**Caenorhabditis elegans Fumarylacetoacetase (fah-1)**

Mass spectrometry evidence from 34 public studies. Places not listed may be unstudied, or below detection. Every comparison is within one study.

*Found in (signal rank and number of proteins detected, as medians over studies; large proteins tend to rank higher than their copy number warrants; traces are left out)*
• dauer larva: no. 220 of 3100 (1 study)
• whole body: no. 300 of 4900 (10 studies, middle half 260 to 380)
• larva: no. 300 of 3300 (1 study)
• gravid adult: no. 340 of 3400 (1 study)
• whole animal: no. 420 of 4700 (4 studies, 330 to 690)
• whole body (Caenorhabditis elegans with Salmonella enterica): no. 120 of 320 (1 study)
• L4 larva: no. 410 of 3800 (2 studies, 350 to 460)
• whole organism: no. 480 of 4100 (6 studies, 300 to 890)
• young adult: no. 490 of 3000 (4 studies, 370 to 630)
• adult worm: no. 480 of 2100 (1 study)
• gonad: no. 550 of 2500 (1 study)
• intestine: no. 670 of 2100 (1 study)
• whole worm: no. 570 of 1400 (1 study)
• embryo: no. 710 of 1900 (1 study)

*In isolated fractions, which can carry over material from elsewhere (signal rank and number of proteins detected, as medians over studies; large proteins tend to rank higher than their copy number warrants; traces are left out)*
• whole-animal lysate, soluble fraction: no. 280 of 4000 (1 study)
• whole animal, insoluble fraction: no. 550 of 3900 (1 study)
• L4 larva, mitochondria: no. 1400 of 5900 (1 study)

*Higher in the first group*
• added Sip1 vs no added chaperone [insoluble fraction of lysate from non-synchronized hsp-17 deletion Caenorhabditis elegans heated at 37 °C]: 2× (n=4)

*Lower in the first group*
• adult day 10 vs adult day 1 [single whole adult Caenorhabditis elegans worms]: 1.6× (n=10)
• adult day 10 vs adult day 5 [single whole adult Caenorhabditis elegans worms]: 2.1× (n=10)
• day 15 vs day 1 of adulthood, wild type [whole adult C. elegans worms]: 1.7× (n=4)
• adult day 12 vs adult day 2, both control RNAi [whole adult Caenorhabditis elegans worms fed E. coli HT115]: 2× (n=5)
• 200 µg/mL silica nanoparticles vs water mock control [whole 4-day-old adult Caenorhabditis elegans EG1285 unc-47p::GFP GABAergic reporter worms]: 2× (n=6)

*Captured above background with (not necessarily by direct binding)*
• PID-1 immunoprecipitation from wild type vs from pid-1 mutant [anti-PID-1 immunoprecipitations from nongravid adult Caenorhabditis elegans extracts]: 2.9× (n=4)